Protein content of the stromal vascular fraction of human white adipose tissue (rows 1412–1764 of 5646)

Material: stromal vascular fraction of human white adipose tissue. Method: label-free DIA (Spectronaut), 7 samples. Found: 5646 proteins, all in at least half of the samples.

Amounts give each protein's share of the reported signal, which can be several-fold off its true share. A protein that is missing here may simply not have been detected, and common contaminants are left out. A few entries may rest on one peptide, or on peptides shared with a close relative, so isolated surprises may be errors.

NOP58 (Nucleolar protein 58): 79 ppm; EIF4G1 (Eukaryotic translation initiation factor 4 gamma 1): 79 ppm; NUMA1 (Nuclear mitotic apparatus protein 1): 79 ppm; AKR7A2 (Aflatoxin B1 aldehyde reductase member 2): 79 ppm; HIP1 (Huntingtin-interacting protein 1): 79 ppm; RPL3 (Large ribosomal subunit protein uL3): 78 ppm; NQO1 (NAD(P)H dehydrogenase [quinone] 1): 78 ppm; COPZ1 (Coatomer subunit zeta-1): 78 ppm; QKI (KH domain-containing RNA-binding protein QKI): 78 ppm, seen in 6 of 7; SF3B1 (Splicing factor 3B subunit 1): 78 ppm; LCN2 (Neutrophil gelatinase-associated lipocalin): 78 ppm; APOA1 (Apolipoprotein A-I): 78 ppm; TWF2 (Twinfilin-2): 78 ppm.
EXOC2 (Exocyst complex component 2): 78 ppm; SPCS2 (Signal peptidase complex subunit 2): 78 ppm; PNPT1 (Polyribonucleotide nucleotidyltransferase 1, mitochondrial): 78 ppm; APEH (Acylamino-acid-releasing enzyme): 78 ppm; PICALM (Phosphatidylinositol-binding clathrin assembly protein): 77 ppm; DMAC1 (Distal membrane-arm assembly complex protein 1): 77 ppm, seen in 6 of 7; RAB1A (Ras-related protein Rab-1A): 77 ppm; AHSP (Alpha-hemoglobin-stabilizing protein): 77 ppm; HSD17B12 (Very-long-chain 3-oxoacyl-CoA reductase): 77 ppm; SPARC (SPARC): 77 ppm; SERPINB9 (Serpin B9): 77 ppm; CAMK2D (Calcium/calmodulin-dependent protein kinase type II subunit delta): 77 ppm; NCF2 (Neutrophil cytosol factor 2): 77 ppm.
ENSG00000111780 (Glutamyl-tRNA(Gln) amidotransferase subunit C, mitochondrial): 77 ppm; RPS23 (Small ribosomal subunit protein uS12): 77 ppm; XPO1 (Exportin-1): 77 ppm; EXOSC10 (Exosome complex component 10): 77 ppm; GLUL (Glutamine synthetase): 77 ppm; FUCA1 (Tissue alpha-L-fucosidase): 77 ppm; CEACAM1 (Cell adhesion molecule CEACAM1): 77 ppm; LYPLA1 (Acyl-protein thioesterase 1): 77 ppm; SLPI (Antileukoproteinase): 77 ppm, seen in 6 of 7; DPP4 (Dipeptidyl peptidase 4): 77 ppm; CLIC5 (Chloride intracellular channel protein 5): 77 ppm; RALA (Ras-related protein Ral-A): 77 ppm; ACOT13 (Acyl-coenzyme A thioesterase 13): 77 ppm.
TCIRG1 (V-type proton ATPase 116 kDa subunit a 3): 76 ppm; RPL28 (Large ribosomal subunit protein eL28): 76 ppm; ITGA5 (Integrin alpha-5): 76 ppm; NDUFB10 (NADH dehydrogenase [ubiquinone] 1 beta subcomplex subunit 10): 76 ppm; SLC25A10 (Mitochondrial dicarboxylate carrier): 76 ppm; TIMM44 (Mitochondrial import inner membrane translocase subunit TIM44): 76 ppm; KANK2 (KN motif and ankyrin repeat domain-containing protein 2): 76 ppm; ATP5F1E/ATP5F1EP2 (ATP synthase F(1) complex subunit epsilon, mitochondrial): 76 ppm, seen in 6 of 7; DDI2 (Protein DDI1 homolog 2): 76 ppm; UBTF (Nucleolar transcription factor 1): 76 ppm; PPT1 (Palmitoyl-protein thioesterase 1): 76 ppm; MAPRE2 (Microtubule-associated protein RP/EB family member 2): 76 ppm; DYNC1LI1 (Cytoplasmic dynein 1 light intermediate chain 1): 76 ppm.
PDLIM7 (PDZ and LIM domain protein 7): 76 ppm; PDXK (Pyridoxal kinase): 76 ppm; USP25 (Ubiquitin carboxyl-terminal hydrolase 25): 76 ppm; EIF4A3 (Eukaryotic initiation factor 4A-III): 76 ppm; TBXAS1 (Thromboxane-A synthase): 76 ppm; SEC61A1 (Protein transport protein Sec61 subunit alpha isoform 1): 76 ppm; PPP3R1 (Isoform of P63098, Calcineurin subunit B type 1): 75 ppm; GYS1 (Glycogen [starch] synthase, muscle): 75 ppm; SNRPD1 (Small nuclear ribonucleoprotein Sm D1): 75 ppm; AIMP2 (Aminoacyl tRNA synthase complex-interacting multifunctional protein 2): 75 ppm; PDLIM5 (PDZ and LIM domain protein 5): 75 ppm; IMPA1 (Inositol monophosphatase 1): 75 ppm; SLC3A2 (Amino acid transporter heavy chain SLC3A2): 75 ppm.
FTL (Ferritin light chain): 75 ppm; AP1M1 (AP-1 complex subunit mu-1): 75 ppm; PLPP3 (Phospholipid phosphatase 3): 75 ppm, seen in 6 of 7; UBE2D3/UBE2D2 (Ubiquitin-conjugating enzyme E2 D3): 75 ppm; GHITM (Growth hormone-inducible transmembrane protein): 75 ppm; EIF1B (Eukaryotic translation initiation factor 1b): 75 ppm; KRAS (GTPase KRas): 75 ppm; OXCT1 (Succinyl-CoA:3-ketoacid coenzyme A transferase 1, mitochondrial): 75 ppm; NCAM1 (Neural cell adhesion molecule 1): 75 ppm, seen in 6 of 7; VMA21 (Vacuolar ATPase assembly integral membrane protein VMA21): 75 ppm, seen in 6 of 7; PRKCA (Protein kinase C alpha type): 74 ppm; LECT2 (Leukocyte cell-derived chemotaxin-2): 74 ppm; GCLC (Glutamate--cysteine ligase catalytic subunit): 74 ppm.
HACD3 (Very-long-chain (3R)-3-hydroxyacyl-CoA dehydratase 3): 74 ppm; ETFDH (Electron transfer flavoprotein-ubiquinone oxidoreductase, mitochondrial): 74 ppm; FDX2 (Ferredoxin-2, mitochondrial): 74 ppm; TRIQK (Triple QxxK/R motif-containing protein): 74 ppm; MMUT (Methylmalonyl-CoA mutase, mitochondrial): 74 ppm; TMEM33 (Transmembrane protein 33): 74 ppm; MAPRE3 (Microtubule-associated protein RP/EB family member 3): 74 ppm; MAGT1 (Dolichyl-diphosphooligosaccharide--protein glycosyltransferase subunit MAGT1): 74 ppm; HMGCL (Hydroxymethylglutaryl-CoA lyase, mitochondrial): 74 ppm; PSMD7 (26S proteasome non-ATPase regulatory subunit 7): 74 ppm; ALDH1A1 (Aldehyde dehydrogenase 1A1): 74 ppm; POFUT1 (GDP-fucose protein O-fucosyltransferase 1): 74 ppm; GSR (Glutathione reductase, mitochondrial): 74 ppm.
PREB (Guanine nucleotide-exchange factor SEC12): 74 ppm; ANO10 (Anoctamin-10): 73 ppm; IMPDH1 (Inosine-5'-monophosphate dehydrogenase 1): 73 ppm; SMTN (Smoothelin): 73 ppm, seen in 6 of 7; LBR (Delta(14)-sterol reductase LBR): 73 ppm; HLA-E (HLA class I histocompatibility antigen, alpha chain E): 73 ppm, seen in 5 of 7; GART (Trifunctional purine biosynthetic protein adenosine-3): 73 ppm; EPB41L3 (Band 4.1-like protein 3): 73 ppm; MAP1B (Microtubule-associated protein 1B): 73 ppm; SP100 (Nuclear autoantigen Sp-100): 73 ppm; ACP1 (Low molecular weight phosphotyrosine protein phosphatase): 73 ppm; PMVK (Phosphomevalonate kinase): 73 ppm; DGAT1 (Diacylglycerol O-acyltransferase 1): 73 ppm.
ROCK1 (Rho-associated protein kinase 1): 73 ppm; RAP1A (Ras-related protein Rap-1A): 73 ppm; CZIB (CXXC motif containing zinc binding protein): 73 ppm; DNAJC13 (DnaJ homolog subfamily C member 13): 73 ppm; STXBP2 (Syntaxin-binding protein 2): 72 ppm; TMOD3 (Tropomodulin-3): 72 ppm; IGLC2/IGLC3 (Immunoglobulin lambda constant 2): 72 ppm, seen in 6 of 7; NANS (N-acetylneuraminate-9-phosphate synthase): 72 ppm; FTH1 (Ferritin heavy chain): 72 ppm; IST1 (IST1 homolog): 72 ppm; SORBS3 (Vinexin): 72 ppm; SIPA1 (Signal-induced proliferation-associated protein 1): 72 ppm; MAPK3 (Mitogen-activated protein kinase 3): 72 ppm.
HLA-F (HLA class I histocompatibility antigen, alpha chain F): 72 ppm; PTMA (Prothymosin alpha): 72 ppm; FN1 (Fibronectin): 72 ppm; KDSR (3-ketodihydrosphingosine reductase): 72 ppm; DBT (Lipoamide acyltransferase component of branched-chain alpha-keto acid dehydrogenase complex, mitochondrial): 72 ppm; UBE2M (NEDD8-conjugating enzyme Ubc12): 72 ppm; EXOC4 (Exocyst complex component 4): 72 ppm; SEPTIN8 (Septin-8): 72 ppm; ENOPH1 (Enolase-phosphatase E1): 72 ppm; RPL32 (Large ribosomal subunit protein eL32): 71 ppm; PSMD11 (26S proteasome non-ATPase regulatory subunit 11): 71 ppm; CD2AP (CD2-associated protein): 71 ppm; PECR (Peroxisomal trans-2-enoyl-CoA reductase): 71 ppm.
MCU (Calcium uniporter protein, mitochondrial): 71 ppm; AGK (Acylglycerol kinase, mitochondrial): 71 ppm; RAB34 (Ras-related protein Rab-34): 71 ppm, seen in 6 of 7; EIF3E (Eukaryotic translation initiation factor 3 subunit E): 71 ppm; NAPRT (Nicotinate phosphoribosyltransferase): 71 ppm; TARS1 (Threonine--tRNA ligase 1, cytoplasmic): 71 ppm; HEBP1 (Heme-binding protein 1): 71 ppm; NDUFB3 (NADH dehydrogenase [ubiquinone] 1 beta subcomplex subunit 3): 71 ppm; RPA1 (Replication protein A 70 kDa DNA-binding subunit): 71 ppm; GMPR2 (GMP reductase 2): 71 ppm; MT-CO3 (Cytochrome c oxidase subunit 3): 71 ppm; GALM (Galactose mutarotase): 71 ppm; RPS28 (Small ribosomal subunit protein eS28): 71 ppm, seen in 6 of 7.
FAH (Fumarylacetoacetase): 71 ppm; HNRNPF (Heterogeneous nuclear ribonucleoprotein F): 71 ppm; YKT6 (Synaptobrevin homolog YKT6): 71 ppm, seen in 6 of 7; NDUFB7 (NADH dehydrogenase [ubiquinone] 1 beta subcomplex subunit 7): 71 ppm; PRKCD (Protein kinase C delta type): 70 ppm; THEM6 (Protein THEM6): 70 ppm; NCKAP1 (Nck-associated protein 1): 70 ppm; TSG101 (Tumor susceptibility gene 101 protein): 70 ppm; GMPPB (Mannose-1-phosphate guanylyltransferase catalytic subunit beta): 70 ppm; VPS26A (Vacuolar protein sorting-associated protein 26A): 70 ppm; DNAJB11 (DnaJ homolog subfamily B member 11): 70 ppm; ENSA (Alpha-endosulfine): 70 ppm; RPL36 (Large ribosomal subunit protein eL36): 70 ppm.
SF3A3 (Splicing factor 3A subunit 3): 70 ppm; PRPF31 (U4/U6 small nuclear ribonucleoprotein Prp31): 70 ppm; CD55 (Complement decay-accelerating factor): 70 ppm, seen in 6 of 7; ITPR1 (Inositol 1,4,5-trisphosphate-gated calcium channel ITPR1): 70 ppm; TNKS1BP1 (182 kDa tankyrase-1-binding protein): 70 ppm; PAICS (Bifunctional phosphoribosylaminoimidazole carboxylase/phosphoribosylaminoimidazole succinocarboxamide synthetase): 70 ppm; IGHA2 (Isoform of P01877, Immunoglobulin heavy constant alpha 2): 69 ppm; COPB1 (Coatomer subunit beta): 69 ppm; CUL2 (Cullin-2): 69 ppm; RPS11 (Small ribosomal subunit protein uS17): 69 ppm; PRKAA1 (5'-AMP-activated protein kinase catalytic subunit alpha-1): 69 ppm; HNRNPH2 (Heterogeneous nuclear ribonucleoprotein H2): 69 ppm; AIG1 (Androgen-induced gene 1 protein): 69 ppm, seen in 6 of 7.
GNAQ (Guanine nucleotide-binding protein G(q) subunit alpha): 69 ppm; STRAP (Serine-threonine kinase receptor-associated protein): 69 ppm; CPSF6 (Cleavage and polyadenylation specificity factor subunit 6): 69 ppm; PDCD10 (Programmed cell death protein 10): 69 ppm; HTATIP2 (Protein HTATIP2): 69 ppm; DCTN3 (Dynactin subunit 3): 69 ppm; DCLK1 (Serine/threonine-protein kinase DCLK1): 69 ppm; MMP14 (Matrix metalloproteinase-14): 69 ppm; TNFAIP2 (Tumor necrosis factor alpha-induced protein 2): 69 ppm; DNAJC8 (DnaJ homolog subfamily C member 8): 69 ppm; SUMO1 (Small ubiquitin-related modifier 1): 69 ppm; PDE2A (cGMP-dependent 3',5'-cyclic phosphodiesterase): 69 ppm; SRPRB (Signal recognition particle receptor subunit beta): 69 ppm.
PRKAR2B (cAMP-dependent protein kinase type II-beta regulatory subunit): 69 ppm; SNX5 (Sorting nexin-5): 69 ppm; ENSEMBL:ENSBTAP00000023055 (taurus) 68 kDa protein): 69 ppm; KIF7 (Kinesin-like protein KIF7): 69 ppm; PLEKHO2 (Pleckstrin homology domain-containing family O member 2): 69 ppm; TPP2 (Tripeptidyl-peptidase 2): 68 ppm; SUPT16H (FACT complex subunit SPT16): 68 ppm; TBC1D15 (TBC1 domain family member 15): 68 ppm; CRIP1 (Cysteine-rich protein 1): 68 ppm; COL5A1 (Collagen alpha-1(V) chain): 68 ppm; DHX15 (ATP-dependent RNA helicase DHX15): 68 ppm; CA3 (Carbonic anhydrase 3): 68 ppm; APPL1 (DCC-interacting protein 13-alpha): 68 ppm.
RPS10-NUDT3 (RPS10-NUDT3 readthrough, Nudix hydrolase domain-containing protein): 68 ppm; HINT2 (Adenosine 5'-monophosphoramidase HINT2): 68 ppm; UBA7 (Ubiquitin-like modifier-activating enzyme 7): 68 ppm; HEBP2 (Heme-binding protein 2): 68 ppm; RPA3 (Replication protein A 14 kDa subunit): 68 ppm, seen in 6 of 7; BCKDHA (2-oxoisovalerate dehydrogenase subunit alpha, mitochondrial): 68 ppm; ITSN1 (Intersectin-1): 68 ppm; STAT1 (Signal transducer and activator of transcription 1-alpha/beta): 68 ppm; ELMOD2 (ELMO domain-containing protein 2): 68 ppm; EDC4 (Enhancer of mRNA-decapping protein 4): 68 ppm; LCLAT1 (Lysocardiolipin acyltransferase 1): 68 ppm; ABCB7 (Iron-sulfur clusters transporter ABCB7, mitochondrial): 68 ppm; NHERF2 (Na(+)/H(+) exchange regulatory cofactor NHE-RF2): 67 ppm.
ARHGAP45 (Rho GTPase-activating protein 45): 67 ppm; WDFY1 (WD repeat and FYVE domain-containing protein 1): 67 ppm; ACOT9 (Acyl-coenzyme A thioesterase 9, mitochondrial): 67 ppm; DPP3 (Dipeptidyl peptidase 3): 67 ppm; RPL31 (Large ribosomal subunit protein eL31): 67 ppm; CARS1 (Cysteine--tRNA ligase, cytoplasmic): 67 ppm; AKAP12 (A-kinase anchor protein 12): 67 ppm; DHRS1 (Dehydrogenase/reductase SDR family member 1): 67 ppm; GDI1 (Rab GDP dissociation inhibitor alpha): 67 ppm; CASP1 (Caspase-1): 67 ppm; ASS1 (Argininosuccinate synthase): 67 ppm; SUN2 (SUN domain-containing protein 2): 67 ppm; CNN3 (Calponin-3): 67 ppm.
NPC2 (NPC intracellular cholesterol transporter 2): 67 ppm; ALDH16A1 (Aldehyde dehydrogenase family 16 member A1): 67 ppm; DENR (Density-regulated protein): 67 ppm; STAG2 (Cohesin subunit SA-2): 67 ppm; GOT1 (Aspartate aminotransferase, cytoplasmic): 67 ppm; ARHGEF7 (Isoform of Q14155, Rho guanine nucleotide exchange factor 7): 67 ppm; EIF3I (Eukaryotic translation initiation factor 3 subunit I): 66 ppm; CYP4F3 (Cytochrome P450 4F3): 66 ppm; NIT1 (Deaminated glutathione amidase): 66 ppm; CSK (Tyrosine-protein kinase CSK): 66 ppm; DDX31 (ATP-dependent DNA helicase DDX31): 66 ppm; ADD2 (Beta-adducin): 66 ppm; KTN1 (Kinectin): 66 ppm.
ME3 (NADP-dependent malic enzyme, mitochondrial): 66 ppm; IREB2 (Iron-responsive element-binding protein 2): 66 ppm; OSTF1 (Osteoclast-stimulating factor 1): 66 ppm; FKBP3 (Peptidyl-prolyl cis-trans isomerase FKBP3): 66 ppm; SLFN5 (Schlafen family member 5): 66 ppm; MME (Neprilysin): 66 ppm; TUBG1 (Tubulin gamma-1 chain): 66 ppm; QARS1 (Glutamine--tRNA ligase): 66 ppm; SERPINB8 (Serpin B8): 66 ppm; LILRB5 (Leukocyte immunoglobulin-like receptor subfamily B member 5): 66 ppm, seen in 6 of 7; NOS2 (Nitric oxide synthase, inducible): 66 ppm, seen in 5 of 7; CDC5L (Cell division cycle 5-like protein): 65 ppm; POTEI (POTE ankyrin domain family member I): 65 ppm, seen in 6 of 7.
CD163 (Scavenger receptor cysteine-rich type 1 protein M130): 65 ppm; PLGRKT (Plasminogen receptor (KT)): 65 ppm; PCBD2 (Pterin-4-alpha-carbinolamine dehydratase 2): 65 ppm; CBX3 (Chromobox protein homolog 3): 65 ppm; PSMB10 (Proteasome subunit beta type-10): 65 ppm; SERPING1 (Plasma protease C1 inhibitor): 65 ppm; RPS17 (Small ribosomal subunit protein eS17): 65 ppm; NUCB2 (Nucleobindin-2): 65 ppm; HINT1 (Adenosine 5'-monophosphoramidase HINT1): 65 ppm; LRPPRC (Leucine-rich PPR motif-containing protein, mitochondrial): 65 ppm; TREMBL:Q1RMK2 ((Bos taurus) IGHM protein): 65 ppm; MTCH1 (Mitochondrial carrier homolog 1): 65 ppm; ACIN1 (Apoptotic chromatin condensation inducer in the nucleus): 65 ppm.
CAPRIN1 (Caprin-1): 65 ppm; SULT1A3/SULT1A4 (Sulfotransferase 1A3): 64 ppm; FBP1 (Fructose-1,6-bisphosphatase 1): 64 ppm; CNIH4 (Protein cornichon homolog 4): 64 ppm; AGPAT3 (1-acyl-sn-glycerol-3-phosphate acyltransferase gamma): 64 ppm; HS1BP3 (HCLS1-binding protein 3): 64 ppm; SCAMP4 (Secretory carrier-associated membrane protein 4): 64 ppm; MCEE (Methylmalonyl-CoA epimerase, mitochondrial): 64 ppm; FES (Tyrosine-protein kinase Fes/Fps): 64 ppm; SNRNP40 (U5 small nuclear ribonucleoprotein 40 kDa protein): 64 ppm; COL4A2 (Collagen alpha-2(IV) chain): 64 ppm; ATP1B3 (Sodium/potassium-transporting ATPase subunit beta-3): 64 ppm; GNAZ (Guanine nucleotide-binding protein G(z) subunit alpha): 64 ppm.
NUP62 (Nuclear pore glycoprotein p62): 64 ppm; SLC44A1 (Choline transporter-like protein 1): 64 ppm; VAMP8 (Vesicle-associated membrane protein 8): 64 ppm; CTSS (Cathepsin S): 64 ppm; SKAP2 (Src kinase-associated phosphoprotein 2): 64 ppm, seen in 6 of 7; CUL4A (Cullin-4A): 64 ppm; TAPBP (Tapasin): 63 ppm; BCAP29 (B-cell receptor-associated protein 29): 63 ppm; GLYAT (Glycine N-acyltransferase): 63 ppm; LNPK (Endoplasmic reticulum junction formation protein lunapark): 63 ppm; MARCKS (Myristoylated alanine-rich C-kinase substrate): 63 ppm; PEAR1 (Platelet endothelial aggregation receptor 1): 63 ppm, seen in 6 of 7; MT-CO1 (Cytochrome c oxidase subunit 1): 63 ppm, seen in 6 of 7.
HCFC1 (Host cell factor 1): 63 ppm; RTN1 (Reticulon-1): 63 ppm; TRAPPC11 (Trafficking protein particle complex subunit 11): 63 ppm; ADAM10 (Disintegrin and metalloproteinase domain-containing protein 10): 63 ppm; PFKM (ATP-dependent 6-phosphofructokinase, muscle type): 63 ppm; RFTN1 (Raftlin): 63 ppm; ARRB1 (Beta-arrestin-1): 63 ppm; P2RX4 (P2X purinoceptor 4): 63 ppm; ALDH1B1 (Aldehyde dehydrogenase X, mitochondrial): 63 ppm; PLXNB2 (Plexin-B2): 63 ppm; ACTL6A (Actin-like protein 6A): 62 ppm, seen in 6 of 7; PALLD (Palladin): 62 ppm; GALK1 (Galactokinase): 62 ppm.
EPS15 (Epidermal growth factor receptor substrate 15): 62 ppm; VMP1 (Vacuole membrane protein 1): 62 ppm; RBMX (RNA-binding motif protein, X chromosome): 62 ppm; RUFY1 (RUN and FYVE domain-containing protein 1): 62 ppm; UBFD1 (Ubiquitin domain-containing protein UBFD1): 62 ppm, seen in 6 of 7; RECQL5 (ATP-dependent DNA helicase Q5): 62 ppm; STX7 (Syntaxin-7): 62 ppm; PITPNB (Phosphatidylinositol transfer protein beta isoform): 62 ppm; NID2 (Nidogen-2): 62 ppm; GNAL (Guanine nucleotide-binding protein G(olf) subunit alpha): 62 ppm; NRF1 (Nuclear respiratory factor 1): 62 ppm; HCLS1 (Hematopoietic lineage cell-specific protein): 62 ppm; SF3B6 (Splicing factor 3B subunit 6): 62 ppm.
DNAJC11 (DnaJ homolog subfamily C member 11): 62 ppm; PSMC5 (26S proteasome regulatory subunit 8): 62 ppm; MT-ATP6 (ATP synthase F(0) complex subunit a): 62 ppm, seen in 6 of 7; NIBAN2 (Protein Niban 2): 61 ppm; NDUFA8 (NADH dehydrogenase [ubiquinone] 1 alpha subcomplex subunit 8): 61 ppm; CPT1A (Carnitine O-palmitoyltransferase 1, liver isoform): 61 ppm; MCAM (Cell surface glycoprotein MUC18): 61 ppm; ATL2 (Atlastin-2): 61 ppm; LRRC59 (Leucine-rich repeat-containing protein 59): 61 ppm; PTPN23 (Tyrosine-protein phosphatase non-receptor type 23): 61 ppm; TANGO2 (Transport and Golgi organization protein 2 homolog): 61 ppm; FHL2 (Four and a half LIM domains protein 2): 61 ppm, seen in 6 of 7; STXBP3 (Syntaxin-binding protein 3): 61 ppm.
NUCB1 (Nucleobindin-1): 61 ppm; DYNC1I2 (Cytoplasmic dynein 1 intermediate chain 2): 61 ppm; RAB32 (Ras-related protein Rab-32): 61 ppm; TICAM2/TMED7 (TIR domain-containing adapter molecule 2): 61 ppm; SSPN (Sarcospan): 61 ppm, seen in 6 of 7; SF3A2 (Splicing factor 3A subunit 2): 61 ppm; IWS1 (Protein IWS1 homolog): 61 ppm; NEDD8-MDP1 (NEDD8-MDP1 readthrough, NEDD8): 61 ppm; COA3 (Cytochrome c oxidase assembly factor 3 homolog, mitochondrial): 61 ppm; CD34 (Hematopoietic progenitor cell antigen CD34): 61 ppm; CD68 (Macrosialin): 61 ppm; ADPRS (ADP-ribosylhydrolase ARH3): 61 ppm; TOMM40 (Mitochondrial import receptor subunit TOM40 homolog): 61 ppm.
GCN1 (Stalled ribosome sensor GCN1): 60 ppm; AHCYL1 (S-adenosylhomocysteine hydrolase-like protein 1): 60 ppm, seen in 6 of 7; SGCG (Gamma-sarcoglycan): 60 ppm, seen in 6 of 7; MAVS (Mitochondrial antiviral-signaling protein): 60 ppm; SIRPA (Tyrosine-protein phosphatase non-receptor type substrate 1): 60 ppm; WDR44 (WD repeat-containing protein 44): 60 ppm; IMPDH2 (Inosine-5'-monophosphate dehydrogenase 2): 60 ppm; LARS1 (Leucine--tRNA ligase, cytoplasmic): 60 ppm; TIAL1 (Nucleolysin TIAR): 60 ppm; IBA57 (Iron-sulfur cluster assembly factor IBA57, mitochondrial): 60 ppm; CYTH3 (Cytohesin-3): 60 ppm; PHKA2 (Phosphorylase b kinase regulatory subunit alpha, liver isoform): 60 ppm, seen in 6 of 7; G3BP1 (Ras GTPase-activating protein-binding protein 1): 60 ppm.
MAP1S (Microtubule-associated protein 1S): 60 ppm; MCCC1 (Methylcrotonoyl-CoA carboxylase subunit alpha, mitochondrial): 60 ppm.